**Danio rerio si:dkey-245p14.7 (Ecm29 proteasome adaptor and scaffold)**

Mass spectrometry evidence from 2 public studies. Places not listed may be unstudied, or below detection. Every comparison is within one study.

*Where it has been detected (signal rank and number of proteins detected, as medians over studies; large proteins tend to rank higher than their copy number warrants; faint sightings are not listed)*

  larval trunk	#1100 of 5700 (1 study)
  atrium	#1800 of 5300 (1 study)
  ventricle	#1800 of 5000 (1 study)